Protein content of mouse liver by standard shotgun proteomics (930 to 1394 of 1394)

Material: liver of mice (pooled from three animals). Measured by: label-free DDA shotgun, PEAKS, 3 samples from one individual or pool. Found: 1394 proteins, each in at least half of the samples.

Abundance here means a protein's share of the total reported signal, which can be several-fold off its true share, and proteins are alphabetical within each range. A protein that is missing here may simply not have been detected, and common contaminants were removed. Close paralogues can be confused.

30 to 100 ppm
symbol,description
1700009N14Rik,GTP-binding nuclear protein Ran
Aadat,"Kynurenine/alpha-aminoadipate aminotransferase, mitochondrial"
Abcb7,"Iron-sulfur clusters transporter ABCB7, mitochondrial"
Abcc2,ATP-binding cassette sub-family C member 2
Abcc6,ATP-binding cassette sub-family C member 6
Abce1,ATP-binding cassette sub-family E member 1
Acad12,"Acyl-Coenzyme A dehydrogenase family, member 12"
Acot2,"Acyl-coenzyme A thioesterase 2, mitochondrial"
Acp5,Tartrate-resistant acid phosphatase type 5
Actr3,Actin-related protein 3
Adi1,Acireductone dioxygenase
Adsl,Adenylosuccinate lyase
Aldh1a2,Retinal dehydrogenase 2
Aldoc,Fructose-bisphosphate aldolase C
Ap1m1,AP-1 complex subunit mu-1
Ap2m1,AP-2 complex subunit mu
Apmap,Adipocyte plasma membrane-associated protein
Arcn1,Coatomer subunit delta
Aspg,60 kDa lysophospholipase
Atad1,Outer mitochondrial transmembrane helix translocase
Atic,Bifunctional purine biosynthesis protein ATIC
Atl3,Atlastin-3
Atox1,Copper transport protein ATOX1
Atp6v1a,V-type proton ATPase catalytic subunit A
Bag3,BAG family molecular chaperone regulator 3
Banf1,Barrier-to-autointegration factor
Blmh,Bleomycin hydrolase
C4b,Complement C4-B
Ca1,Carbonic anhydrase 1
Caprin1,Caprin-1
Capza1,F-actin-capping protein subunit alpha
Cct6b,Chaperonin containing TCP1 subunit 6B
Cdc37,Hsp90 co-chaperone Cdc37
Celf1,CUGBP Elav-like family member 1
Ces1b,Carboxylic ester hydrolase
Cgn,Cingulin
Cisd3,CDGSH iron sulfur domain 3
Ckmt2,"Creatine kinase S-type, mitochondrial"
Clpx,Caseinolytic mitochondrial matrix peptidase chaperone subunit
Cobll1,Cordon-bleu protein-like 1
Cox7c,"Cytochrome c oxidase subunit 7C, mitochondrial"
Cpb1,Carboxypeptidase B
Cpne3,Copine-3
Cryzl2,Quinone oxidoreductase-like protein 2
Ctnnd1,Catenin delta 1
Ctsc,Dipeptidyl peptidase 1
Ctsh,Pro-cathepsin H
Cyp2a22,Cytochrome P450
Cyp4a10,"Cytochrome P450, family 4, subfamily a, polypeptide 10"
Cyp4a32,"Cytochrome P450, family 4, subfamily a, polypeptide 32"
Cyp4f14,Leukotriene-B4 omega-hydroxylase 3
Ddb1,DNA damage-binding protein 1
Ddx39b,Spliceosome RNA helicase Ddx39b
Ddx5,RNA helicase
Dhcr24,Delta(24)-sterol reductase
Dlat,"Dihydrolipoyllysine-residue acetyltransferase component of pyruvate dehydrogenase complex, mitochondrial"
Dnpep,Aspartyl aminopeptidase
Dpp3,Dipeptidyl peptidase 3
Ehd3,EH domain-containing protein 3
Eif2a,Eukaryotic translation initiation factor 2A
Eif3c,Eukaryotic translation initiation factor 3 subunit C
Eif3d,Eukaryotic translation initiation factor 3 subunit D
Eif3g,Eukaryotic translation initiation factor 3 subunit G
Eif3i,Eukaryotic translation initiation factor 3 subunit I
Eif6,Eukaryotic translation initiation factor 6
Epb41,Protein 4.1
Erp29,Endoplasmic reticulum resident protein 29
Ewsr1,RNA-binding protein EWS
Fads1,Acyl-CoA (8-3)-desaturase
Fahd2a,"Oxaloacetate tautomerase Fahd2a, mitochondrial"
FAM120A,Constitutive coactivator of PPAR-gamma-like protein 1
Fermt2,Fermitin family homolog 2
Fkbp2,Peptidyl-prolyl cis-trans isomerase FKBP2
Flna,"Filamin, alpha"
Fus,RNA-binding protein FUS
Gaa,Lysosomal alpha-glucosidase
Gapdhs,Glyceraldehyde-3-phosphate dehydrogenase
Gars1,Glycine--tRNA ligase
Gclm,Glutamate--cysteine ligase regulatory subunit
Gdi1,Rab GDP dissociation inhibitor alpha
Gimap4,GTPase IMAP family member 4
Gmps,GMP synthase [glutamine-hydrolyzing]
Gnb2,"Guanine nucleotide binding protein (G protein), beta 2"
Gpam,"Glycerol-3-phosphate acyltransferase 1, mitochondrial"
Gphn,Gephyrin
Gspt1,Eukaryotic peptide chain release factor GTP-binding subunit ERF3A
Gsto2,Glutathione S-transferase omega-2
H1-3,Histone H1.3
H1-6,Histone H1t
H2-Q10,"H-2 class I histocompatibility antigen, Q10 alpha chain"
Hdhd3,Haloacid dehalogenase-like hydrolase domain-containing protein 3
Hmox2,heme oxygenase (biliverdin-producing)
Hnrnpc,Heterogeneous nuclear ribonucleoproteins C1/C2
Hnrnpm,Heterogeneous nuclear ribonucleoprotein M
Hpx,Hemopexin
Iars2,"Isoleucine--tRNA ligase, mitochondrial"
Igtp,Immunity-related GTPase family M protein 3
Inhca,Inhibitor of carbonic anhydrase
Itgb1,Integrin beta-1
Itih2,"Inter-alpha trypsin inhibitor, heavy chain 2"
Khsrp,Far upstream element-binding protein 2
Lactb,"Serine beta-lactamase-like protein LACTB, mitochondrial"
Lasp1,LIM and SH3 domain protein 1
Lrpprc,"Leucine-rich PPR motif-containing protein, mitochondrial"
Lyplal1,Lysophospholipase-like protein 1
Macroh2a1,Core histone macro-H2A.1
Mars1,"Methionine--tRNA ligase, cytoplasmic"
Mcee,"Methylmalonyl-CoA epimerase, mitochondrial"
Mecr,"Enoyl-[acyl-carrier-protein] reductase, mitochondrial"
Mia2,Melanoma inhibitory activity protein 2
Mia3,Transport and Golgi organization protein 1 homolog
Mix23,Protein MIX23
Mpc1,Mitochondrial pyruvate carrier 1
Mrc1,Macrophage mannose receptor 1
Mri1,Methylthioribose-1-phosphate isomerase
Mtatp8,ATP synthase F(0) complex subunit 8
Naca,Nascent polypeptide-associated complex subunit alpha
Nars1,"Asparagine--tRNA ligase, cytoplasmic"
Nomo1,BOS complex subunit NOMO1
Nsfl1c,NSFL1 cofactor p47
Nudc,Nuclear migration protein nudC
Nudt12,NAD-capped RNA hydrolase NUDT12
Orm1,Alpha-1-acid glycoprotein 1
Pabpc2,Polyadenylate-binding protein
Pabpc4,Polyadenylate-binding protein
Pabpc6,Polyadenylate-binding protein
Pcyox1,Prenylcysteine oxidase 1
Pdcd6,Programmed cell death protein 6
Pdcd6ip,Programmed cell death 6-interacting protein
Phpt1,14 kDa phosphohistidine phosphatase
Phyhd1,Phytanoyl-CoA dioxygenase domain-containing protein 1
Pitpnb,Phosphatidylinositol transfer protein beta isoform
Plg,Plasminogen
Pmpca,Mitochondrial-processing peptidase subunit alpha
Prodh2,Hydroxyproline dehydrogenase
Prps1,Ribose-phosphate pyrophosphokinase 1
Psmc2,26S proteasome regulatory subunit 7
Psmd12,26S proteasome non-ATPase regulatory subunit 12
Psmd6,26S proteasome non-ATPase regulatory subunit 6
Ptgr3,Prostaglandin reductase-3
Pycr3,Pyrroline-5-carboxylate reductase 3
Rab14,RAB14 protein variant
Rad23b,UV excision repair protein RAD23 homolog B
Rdh16,Retinol dehydrogenase 16
Rdh16f2,Cis-retinol/3alpha hydroxysterol short-chain dehydrogenase-like protein
Rer1,Protein RER1
Rhoc,Rho-related GTP-binding protein RhoC
Rmdn1,Regulator of microtubule dynamics protein 1
Rmdn2,Regulator of microtubule dynamics protein 2
Rpl10l,Large ribosomal subunit protein uL16-like
Rpl15,Large ribosomal subunit protein eL15
Rpl21,Large ribosomal subunit protein eL21
Rpl23,Large ribosomal subunit protein uL14
Rpl3,60S ribosomal protein L3
Rpl32,Large ribosomal subunit protein eL32
Rpl4,Large ribosomal subunit protein uL4
Rpl8,Large ribosomal subunit protein uL2
Rplp2-ps1,Large ribosomal subunit protein P2
Rps13,Small ribosomal subunit protein uS15
Rps5,Small ribosomal subunit protein uS7
Rtn3,Reticulon-3
Sacm1l,Phosphatidylinositol-3-phosphatase SAC1
Sec61a1,Protein transport protein Sec61 subunit alpha isoform 1
Septin2,Septin-2
Sf3b2,Splicing factor 3B subunit 2
Sfxn2,Sideroflexin-2
Slc25a15,Mitochondrial ornithine transporter 1
Sntb1,Beta-1-syntrophin
Snx2,Sorting nexin-2
Spcs2,Signal peptidase complex subunit 2
Srsf5,Serine/arginine-rich splicing factor 5
St13,Hsc70-interacting protein
Stt3b,Dolichyl-diphosphooligosaccharide--protein glycosyltransferase subunit STT3B
Sult2a8,Sulfotransferase 2A8
Sult3a2,Sulfotransferase
Tardbp,TAR DNA-binding protein 43
Tars1,"Threonine--tRNA ligase 1, cytoplasmic"
Tjp1,Tight junction protein 1
Tmed4,Transmembrane p24 trafficking protein 4
Tor1aip2,Torsin-1A-interacting protein 2
Tpm4,Tropomyosin alpha-4 chain
Tpmt,Thiopurine S-methyltransferase
Tpp2,Tripeptidyl-peptidase 2
Txndc12,Thioredoxin domain-containing protein 12
Txnl1,Thioredoxin-like protein 1
Ubxn1,UBX domain-containing protein 1
Ugt1a6b,UDP-glucuronosyltransferase
Urod,Uroporphyrinogen decarboxylase
Vdac2,Non-selective voltage-gated ion channel VDAC2
Vdac3,Non-selective voltage-gated ion channel VDAC3
Vps29,Vacuolar protein sorting-associated protein 29
Xdh,Xanthine dehydrogenase/oxidase
Yars1,"Tyrosine--tRNA ligase, cytoplasmic"

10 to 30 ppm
gene name,protein
Abca6,ATP-binding cassette sub-family A member 6
Abcd2,ATP-binding cassette sub-family D member 2
Acin1,Apoptotic chromatin condensation inducer in the nucleus
Acss3,"Acyl-CoA synthetase short-chain family member 3, mitochondrial"
Actl6a,Actin-like protein 6A
Ahcyl1,S-adenosylhomocysteine hydrolase-like protein 1
Ahcyl2,S-adenosylhomocysteine hydrolase-like 2
Ahsa1,Activator of 90 kDa heat shock protein ATPase homolog 1
Akr1c20,"Aldo-keto reductase family 1, member C20"
Aldoart2,Fructose-bisphosphate aldolase
Alyref,THO complex subunit 4
Anpep,Aminopeptidase N
Anxa11,Annexin A11
Aox1,aldehyde oxidase
Ap2b1,AP complex subunit beta
Apeh,Acylamino-acid-releasing enzyme
Arfgap2,ADP-ribosylation factor GTPase-activating protein 2
Atp1a2,Sodium/potassium-transporting ATPase subunit alpha
Atp1a3,Sodium/potassium-transporting ATPase subunit alpha
Atp6v1b2,"V-type proton ATPase subunit B, brain isoform"
Atp6v1g1,V-type proton ATPase subunit G 1
Auh,AU RNA binding protein/enoyl-coenzyme A hydratase
Bbox1,Gamma-butyrobetaine dioxygenase
Blvra,Biliverdin reductase A
Bola1,BolA-like protein 1
C2cd2,C2 domain-containing protein 2
Cad,Multifunctional protein CAD
Calu,Calumenin
Car1,Carbonic anhydrase
Carhsp1,Calcium-regulated heat stable protein 1
Ccs,Superoxide dismutase copper chaperone
Cd1d1,CD1d1 antigen
Ces3b,Carboxylesterase 3B
Chordc1,Cysteine and histidine rich domain containing 1
Clmn,Calmin
Cops2,COP9 signalosome complex subunit 2
Cops4,COP9 signalosome complex subunit 4
Coro1b,Coronin
Cp,Ceruloplasmin
Cryab,Alpha-crystallin B chain
Csnk2a1,Casein kinase II subunit alpha
Ctnnb1,Catenin beta-1
Ctsz,Cathepsin Z
Cyp1a1,Cytochrome P450 1A1
Cyp2b10,Cytochrome P450
Cyp2b23,Cytochrome P450
Cyp2c54,Cytochrome P450 2C54
Cyp3a11,Cytochrome P450 3A11
Cyp3a16,Cytochrome P450 3A16
Cyp51a1,Lanosterol 14-alpha demethylase
Dcaf11,DDB1- and CUL4-associated factor 11
Ddx39a,RNA helicase
Deptor,DEP domain containing MTOR-interacting protein
Des,Desmin
Dnm2,Dynamin-2
Dsp,Desmoplakin
Eef1a2,Elongation factor 1-alpha 2
Eefsec,Selenocysteine-specific elongation factor
Ehd1,EH domain-containing protein 1
Eif2s1,Eukaryotic translation initiation factor 2 subunit 1
Eif4a3,RNA helicase
Eif4a3l1,RNA helicase
Eif5b,Eukaryotic translation initiation factor 5B
Elavl1,ELAV-like protein 1
Endog,"Endonuclease G, mitochondrial"
Enpp1,Ectonucleotide pyrophosphatase/phosphodiesterase family member 1
Entpd5,Ectonucleoside triphosphate diphosphohydrolase 5
Etnppl,Ethanolamine-phosphate phospho-lyase
Faah,Fatty-acid amide hydrolase 1
Farsb,Phenylalanine--tRNA ligase beta subunit
Fbll1,RNA 2'-O-methyltransferase FBLL1
Gck,Hexokinase-4
Gfer,FAD-linked sulfhydryl oxidase ALR
Glrx,Glutaredoxin-1
Glrx3,Glutaredoxin-3
Gm7298,Predicted gene 7298
Gspt2,Eukaryotic peptide chain release factor GTP-binding subunit ERF3B
Gsr,"Glutathione reductase, mitochondrial"
Gss,Glutathione synthetase
Gsta2,Glutathione S-transferase A2
Gstm6,Glutathione S-transferase
H2-D1,"Histocompatibility 2, D region locus 1"
H2-Q4,"Histocompatibility 2, Q region locus 4"
Hdac1,Histone deacetylase 1
Hdac2,histone deacetylase
Hmgb2,High mobility group protein B2
Hnrnph1,Heterogeneous nuclear ribonucleoprotein H
Hnrnph2,Heterogeneous nuclear ribonucleoprotein H2
Hnrnpll,Heterogeneous nuclear ribonucleoprotein L-like
Hnrnpul1,Heterogeneous nuclear ribonucleoprotein U-like protein 1
Hnrnpul2,Heterogeneous nuclear ribonucleoprotein U-like protein 2
Hsd3b6,3 beta-hydroxysteroid dehydrogenase/Delta 5-->4-isomerase type 6
Hykk,Hydroxylysine kinase
Ilk,Scaffold protein ILK
Irf3,Interferon regulatory factor 3
Itih1,Inter-alpha-trypsin inhibitor heavy chain H1
Jup,Junction plakoglobin
Kars1,Lysine--tRNA ligase
Kras,GTPase KRas
Larp1,La-related protein 1
Ldah,Lipid droplet-associated hydrolase
Ldhb,L-lactate dehydrogenase B chain
Lima1,LIM domain and actin-binding protein 1
Lmnb2,Lamin-B2
Macrod1,ADP-ribose glycohydrolase MACROD1
Man1a,"alpha-1,2-Mannosidase"
Man2b2,Epididymis-specific alpha-mannosidase
Marcks,Myristoylated alanine-rich C-kinase substrate
Mif,Macrophage migration inhibitory factor
Mtx1,Metaxin-1
Mug2,Murinoglobulin-2
Mup3,Major urinary protein 3
Myh4,Myosin-4
Myh8,Myosin-8
Myo1b,Unconventional myosin-Ib
Naa15,"N-alpha-acetyltransferase 15, NatA auxiliary subunit"
Naa50,N-alpha-acetyltransferase 50
Ncln,BOS complex subunit NCLN
Ndufv3,NADH:ubiquinone oxidoreductase core subunit V3
Nedd8,Ubiquitin-like protein NEDD8
Nfs1,Cysteine desulfurase
Nme1,Nucleoside diphosphate kinase A
Nploc4,Nuclear protein localization protein 4 homolog
Nsdhl,"Sterol-4-alpha-carboxylate 3-dehydrogenase, decarboxylating"
Ola1,Obg-like ATPase 1
Oxsm,"3-oxoacyl-[acyl-carrier-protein] synthase, mitochondrial"
Pafah1b1,Platelet-activating factor acetylhydrolase IB subunit beta
Pcyt2,Ethanolamine-phosphate cytidylyltransferase
Pdlim5,ENH isoform 3a
Plbd1,Phospholipase B-like
Plin3,Perilipin-3
Pmpcb,Mitochondrial-processing peptidase subunit beta
Pon2,Serum paraoxonase/arylesterase 2
Ppp2r2a,Serine/threonine-protein phosphatase 2A 55 kDa regulatory subunit B alpha isoform
Prep,Prolyl endopeptidase
Prkar2a,cAMP-dependent protein kinase type II-alpha regulatory subunit
Prkra,Interferon-inducible double-stranded RNA-dependent protein kinase activator A
Prpsap1,Phosphoribosyl pyrophosphate synthetase-associated protein 1
Psmd4,26S proteasome non-ATPase regulatory subunit 4
Psmd9,26S proteasome non-ATPase regulatory subunit 9
Ptbp3,Polypyrimidine tract-binding protein 3
Pter,N-acetyltaurine hydrolase
Ptges2,Prostaglandin E synthase 2
Ptgr2,Prostaglandin reductase 2
Qars1,Glutamine--tRNA ligase
Rap1b,Ras-related protein Rap-1b
Rars1,"Arginine--tRNA ligase, cytoplasmic"
Rbbp9,Serine hydrolase RBBP9
Rbmxl1,"RNA binding motif protein, X-linked-like-1"
Rpl14,Large ribosomal subunit protein eL14
Rpl23a,Large ribosomal subunit protein uL23
Rps11,Small ribosomal subunit protein uS17
Rps6,Small ribosomal subunit protein eS6
Rps8,Small ribosomal subunit protein eS8
Rtn4ip1,"NAD(P)H oxidoreductase RTN4IP1, mitochondrial"
RTRAF,"RNA transcription, translation and transport factor protein"
Safb,Scaffold attachment factor B
Samhd1,Deoxynucleoside triphosphate triphosphohydrolase SAMHD1
Sap18,18 kDa Sin3-associated polypeptide
Sap18b,Histone deacetylase complex subunit SAP18
Scarb1,Scavenger receptor class B member 1
Scd3,Acyl-CoA desaturase 3
Scrn3,Secernin-3
Sec23ip,SEC23-interacting protein
Sec24a,Protein transport protein Sec24A
Sec63,Translocation protein SEC63 homolog
Selenbp2,Selenium-binding protein 2
Sephs1,"Selenide, water dikinase 1"
Serpina1a,Alpha-1-antitrypsin 1-1
Serpinh1,Serpin H1
Sf3b1,Splicing factor 3B subunit 1
Sfxn1,Sideroflexin-1
Sfxn5,Sidoreflexin
Sirt3,NAD-dependent protein deacetylase
Slc16a1,Monocarboxylate transporter 1
Slc25a12,"Electrogenic aspartate/glutamate antiporter SLC25A12, mitochondrial"
Slirp,"SRA stem-loop-interacting RNA-binding protein, mitochondrial"
Snrnp200,U5 small nuclear ribonucleoprotein 200 kDa helicase
Snrnp70,U1 small nuclear ribonucleoprotein 70 kDa
Snrpb,Small nuclear ribonucleoprotein-associated protein B
Snrpn,Small nuclear ribonucleoprotein-associated protein N
Snx5,Sorting nexin-5
Sorbs2,Sorbin and SH3 domain-containing protein 2
Srp54c,Signal recognition particle 54 kDa protein
Srp68,Signal recognition particle subunit SRP68
Stat3,Signal transducer and activator of transcription 3
Sult1b1,Sulfotransferase 1B1
Sult1c2,Sulfotransferase 1C2
Sult2a3,Sulfotransferase
Taok3,Serine/threonine-protein kinase TAO3
Tapbp,Tapasin
Tbl2,Transducin beta-like protein 2
Timm44,Mitochondrial import inner membrane translocase subunit TIM44
Tm9sf3,Transmembrane 9 superfamily member 3
Tmed7,Transmembrane emp24 domain-containing protein 7
Tnks1bp1,182 kDa tankyrase-1-binding protein
Tomm40,Mitochondrial import receptor subunit TOM40 homolog
Tor1aip1,Torsin-1A-interacting protein 1
Tra2b,Transformer-2 protein homolog beta
Twf1,Twinfilin-1
Ufc1,Ubiquitin-fold modifier-conjugating enzyme 1
Upf1,Regulator of nonsense transcripts 1
Uqcrh,"Cytochrome b-c1 complex subunit 6, mitochondrial"
Urad,2-oxo-4-hydroxy-4-carboxy-5-ureidoimidazoline decarboxylase
Usp5,Ubiquitin carboxyl-terminal hydrolase 5
Vat1,Synaptic vesicle membrane protein VAT-1 homolog
Vps25,Vacuolar protein-sorting-associated protein 25

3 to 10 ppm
symbol,description
Acot4,Peroxisomal succinyl-coenzyme A thioesterase
Adss1,Adenylosuccinate synthetase isozyme 1
Afg3l2,Mitochondrial inner membrane m-AAA protease component AFG3L2
Alcam,CD166 antigen
Ap1g1,AP-1 complex subunit gamma-1
Arhgap1,Rho GTPase-activating protein 1
Atp2a3,Calcium-transporting ATPase
Cand1,Cullin-associated NEDD8-dissociated protein 1
Ccdc93,Coiled-coil domain-containing protein 93
Cdc42bpb,Serine/threonine-protein kinase MRCK beta
Cers2,Ceramide synthase 2
Ces2f,Carboxylic ester hydrolase
Ckb,Creatine kinase B-type
Clu,Clusterin
Col6a3,von Willebrand factor A domain-containing protein 1
Cse1l,Exportin-2
Cyp4v2,Cytochrome P450 4V2
Dbnl,Drebrin-like protein
Ddx21,Nucleolar RNA helicase 2
Dlg1,Disks large homolog 1
Eps15l1,Epidermal growth factor receptor substrate 15-like 1
Fam234a,Protein FAM234A
Gnpda1,Glucosamine-6-phosphate deaminase 1
Hao1,2-Hydroxyacid oxidase 1
Hdhd2,Haloacid dehalogenase-like hydrolase domain-containing protein 2
Isoc1,Isochorismatase domain-containing protein 1
Mrpl28,Large ribosomal subunit protein bL28m
Mtch1,Mitochondrial carrier homolog 1
Myh11,Myosin-11
Myh13,"Myosin, heavy polypeptide 13, skeletal muscle"
Myh6,Myosin-6
Myo18a,Unconventional myosin-XVIIIa
Nat8f1,N-acetyltransferase 8 (GCN5-related) family member 1
Pfkl,"ATP-dependent 6-phosphofructokinase, liver type"
Pgam2,Phosphoglycerate mutase 2
Ppp1cb,Serine/threonine-protein phosphatase PP1-beta catalytic subunit
Psmd8,26S proteasome non-ATPase regulatory subunit 8
Pygm,"Glycogen phosphorylase, muscle form"
Scfd1,Sec1 family domain-containing protein 1
Sec16b,Protein transport protein Sec16B
Sirt5,"NAD-dependent protein deacylase sirtuin-5, mitochondrial"
Soat2,Sterol O-acyltransferase 2
Sorbs1,Sorbin and SH3 domain-containing protein 1
Sptbn5,"Spectrin beta, non-erythrocytic 5"
Srp54,Signal recognition particle subunit SRP54
Srp72,Signal recognition particle subunit SRP72
Tfr2,Transferrin receptor protein 2
Tnnt1,"Troponin T, slow skeletal muscle"
Tpr,Nucleoprotein TPR
Ubr4,E3 ubiquitin-protein ligase UBR4
Ugt1a2,UDP-glucuronosyltransferase 1-2
Ugt2b35,UDP-glucuronosyltransferase
Xylb,Xylulose kinase

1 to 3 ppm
gene,protein name
Ap2a1,AP-2 complex subunit alpha-1
Arhgef1,Rho guanine nucleotide exchange factor 1
Flnc,Filamin-C
H2ac21,Histone H2A type 2-B
Pcdh1,Protocadherin 1
Ppt1,Palmitoyl-protein thioesterase 1
Rprd1b,Regulation of nuclear pre-mRNA domain-containing protein 1B
Srrm2,Serine/arginine repetitive matrix protein 2
Ttn,Titin

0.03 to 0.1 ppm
symbol,protein
Hspa1a,Heat shock 70 kDa protein 1A
Hspa1b,Heat shock 70 kDa protein 1B
Hspa1l,Heat shock 70 kDa protein 1-like